**Mus musculus Protein spinster homolog 3 (Spns3)**

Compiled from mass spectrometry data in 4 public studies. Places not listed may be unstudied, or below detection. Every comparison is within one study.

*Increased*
- cultured primary mouse mast cells; IL-4 vs untreated: 1.7-fold (n=4)
- cultured primary mouse mast cells; IgE and IL-4 vs untreated: 2.2-fold (n=4)
- cultured primary mouse mast cells; IgE, IL-4 and IL-33 vs untreated: 1.7-fold (n=4)

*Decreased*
- FACS-sorted blood progenitor cells from mice; GATA-2 -77 enhancer mutant vs wild type: 2.2-fold (n=3)
- membrane fraction of bone marrow cells from INR leukemic mice co-cultured with bone marrow endothelial cells; Compound 27 Elovl1 inhibitor (7 days) vs vehicle: 3-fold (n=3)

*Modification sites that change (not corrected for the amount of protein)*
- S510 phosphorylation (Q9D232): mouse Ba/F3 pro-B cells expressing JAK2; JAK2 V617F vs wild-type JAK2, both untreated: 1.7-fold lower (n=4)
- S510 phosphorylation (Q9D232): mouse Ba/F3 pro-B cells expressing JAK2; EPO vs untreated, wild-type JAK2: 1.8-fold lower (n=4)
- S510 phosphorylation (Q9D232): mouse Ba/F3 pro-B cells expressing JAK2; ruxolitinib and EPO vs EPO alone, wild-type JAK2: 2.3-fold higher (n=4)
- T509 phosphorylation (Q9D232): mouse Ba/F3 pro-B cells expressing JAK2; JAK2 V617F vs wild-type JAK2, both untreated: 7.8-fold higher (n=4)
- T509 phosphorylation (Q9D232): mouse Ba/F3 pro-B cells expressing JAK2; EPO vs untreated, wild-type JAK2: 7.2-fold higher (n=4)
- T509 phosphorylation (Q9D232): mouse Ba/F3 pro-B cells expressing JAK2; ruxolitinib and EPO vs EPO alone, wild-type JAK2: 1.9-fold higher (n=4)
- T511 phosphorylation (Q9D232): mouse Ba/F3 pro-B cells expressing JAK2; JAK2 V617F vs wild-type JAK2, both untreated: 1.8-fold lower (n=4)
- T511 phosphorylation (Q9D232): mouse Ba/F3 pro-B cells expressing JAK2; EPO vs untreated, wild-type JAK2: 1.6-fold lower (n=4)